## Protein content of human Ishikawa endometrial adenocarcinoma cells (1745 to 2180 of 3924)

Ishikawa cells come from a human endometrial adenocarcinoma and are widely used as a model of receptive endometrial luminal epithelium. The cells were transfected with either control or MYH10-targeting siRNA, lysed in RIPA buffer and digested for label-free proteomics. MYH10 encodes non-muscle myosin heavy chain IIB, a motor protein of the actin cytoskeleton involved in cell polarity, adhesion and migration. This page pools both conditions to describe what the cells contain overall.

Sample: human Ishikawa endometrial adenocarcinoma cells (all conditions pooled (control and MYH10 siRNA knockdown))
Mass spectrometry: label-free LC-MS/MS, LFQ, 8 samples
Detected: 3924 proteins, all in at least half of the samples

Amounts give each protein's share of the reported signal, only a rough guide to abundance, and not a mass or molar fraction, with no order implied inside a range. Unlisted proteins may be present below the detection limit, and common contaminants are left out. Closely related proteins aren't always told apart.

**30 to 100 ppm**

AACS
AARSD1
ABCB6
ABCB7
ABCF2
ABI1
ABLIM1
ACACA
ACBD5
ACOT13
ACSL1
ACSL4
ACYP1
ADAM9
ADPRS
AGFG1
AGL
AGPS
AGRN
AKR1C2
ALDH2
ALG5
ANLN
AP1M1
AP3D1
AP3M1
APOO
ARHGAP18
ARHGAP29
ARHGEF7
ARMT1
ARPC5L
ATAD1
ATP6AP1
ATP6V0D1
ATP6V1D
ATP6V1E1
ATXN2L
BAG2
BAG6
BANF1
BAX
BCKDHB
BROX
BZW2
CA2
CAB39
CAMK2D
CAPG
CARM1
CARS1
CASP3
CASP6
CAVIN1
CCAR1
CCNB1
CD2BP2
CDK4
CDK5
CFAP20
CHERP
CHMP2A
CHTF18
CKAP2
CLASP2
CLN6
CLPB
CLPTM1L
CNOT1
COPS4
COPS8
CPSF7
CPT1A
CPVL
CSNK1A1
CSTF1
CSTF3
CTR9
CTSA
CUL1
CUL2
CUL4B
DBT
DCXR
DDX18
DDX23
DDX47
DEPTOR
DERL1
DFFA
DHCR24
DLG1
DNAJC11
DNAJC3
DNM1
DPY19L1
DRG2
DUSP3
DYNC1LI1
DYNLRB1/DYNLRB2
DYNLT1
ECPAS
EIF2B5
EIF5B
ELP3
EMC2
EMC7
ENAH
EPDR1
ERGIC2
ERGIC3
ESPN
EXOC1
EXOSC3
EXOSC4
EXOSC5
EXOSC7
FAM98A
FBN2
FDX1
FKBP14
FSTL1
FUBP3
GABARAPL2
GALC
GALK1
GALNT7
GBA1
GBF1
GHITM
GIPC1
GLA
GLRX5
GNAI1
GNE
GNL1
GNPAT
GNPDA2
GPHN
GPKOW
GPT2
GRHL2
GSTK1
GTF2E2
GTF2F2
GULP1
HAGH
HAT1
HBS1L
HCCS
HCFC1
HEATR3
HEXA
HGD
HGS
HLTF
HMMR
HNRNPLL
HTATIP2
IAH1
IFT25
ILKAP
INTS3
IREB2
IRF2BP2
IST1
ITGA6
ITPR2
IWS1
KDELR2
KDM1A
KIAA1217
KIF2C
KPNA6
L2HGDH
LACTB2
LAMA5
LAMC1
LAMTOR1
LANCL1
LARP4
LARP7
LIMS1
LIN7C
LLPH
LRP2
LSM12
LSM14A
LSM14B
LSS
LUC7L
LYAR
MAD2L1
MAN2B1
MAP1S
MAP2K2
MAPK14
MAVS
MAZ
MCCC1
ME2
MED14
MGST1
MINPP1
MIPEP
MISP
MLYCD
MMAB
MRI1
MRPL13
MRPL15
MRPL19
MRPL2
MRPL4
MRPL40
MRPL44
MRPL45
MRPS22
MRPS27
MSH2
MSI1
MTR
MVK
MYADM
MYO18A
MYO1B
NAA50
NAGA
NAGK
NAPRT
NCAPG
NCBP1
NCBP2
NCOA5
NDRG3
NDUFA12
NDUFA13
NDUFA4
NDUFA6
NDUFAF3
NDUFAF4
NDUFB10
NDUFB9
NDUFS4
NDUFS5
NDUFS6
NEK9
NEMF
NENF
NHERF2
NIF3L1
NIT1
NOP2
NPLOC4
NPTN
NR2F6
NRDC
NT5C2
NT5DC3
NUDCD2
NUDT1
NUFIP2
NUP133
NUP210
NUP54
NUP62
OGDHL
OXSR1
P3H1
PAF1
PALLD
PALS1
PAPSS1
PARVA
PBDC1
PCK2
PDCD4
PDE12
PDLIM5
PDS5B
PELO
PEPD
PFKFB2
PGLS
PHF6
PIGK
PIGS
PIP4K2C
PITPNA
PITRM1
PKP3
PLD3
PLOD3
PM20D2
PMM2
PNPO
PNPT1
POGLUT3
POLDIP2
POLE3
POLR1C
PON2
PPAT
PPFIBP1
PPIC
PPIL3
PPP1R2/PPP1R2B
PPP1R8
PPP2R5E
PPP3R1
PPP4R2
PRCP
PRKAA1
PRKCI
PRP4K
PRPF6
PRTFDC1
PTBP3
PTCD3
PTGFRN
PTGR2
PTRH2
PXN
PYM1
QPRT
QRICH1
RAB29
RAB32
RAB34
RABEP1
RAE1
RAI14
RBBP9
RBM25
RBM47
RBMS1/RBMS3
RBP7
REEP4
REXO2
RFC5
RIC8A
RMDN1
RNF114
RNF126
RNF213
ROCK1
RPL26L1
RPLP1
RPRD1A
RRM2B
RTKN
SAMM50
SAP18
SART1
SCCPDH
SCPEP1
SCYL2
SDCBP
SDF2
SEC23B
SEC23IP
SEC31A
SEH1L
SEL1L
SETD3
SFXN3
SH3GLB1
SLC27A4
SLC30A7
SLC35B2
SLC7A1
SLC7A11
SMG8
SMN1
SMNDC1
SNCA
SNRPB2
SNW1
SNX2
SNX9
SORD
SORT1
SPR
SRI
SRPRA
SRRM1
SRSF10
STXBP2
SUPT5H
SYAP1
SYMPK
TACC3
TACO1
TAX1BP3
TBL2
TBRG4
TFAM
TFCP2
THOC2
THOC3
THUMPD3
TIA1
TIMM44
TM9SF1
TMED5
TMEM14C
TMEM165
TMEM30A
TMTC3
TOLLIP
TOMM34
TOR1AIP2
TRIM2
TRIP6
TRMT1
TSPYL1
TTC1
TYMS
UBE2O
UBE2Z
UBFD1
UBLCP1
UFD1
UQCRB
USP10
USP24
VBP1
XPO5
YARS2
YIPF5
ZFR
ZGPAT
ZNF384
ZNF428
ZRANB2
ZW10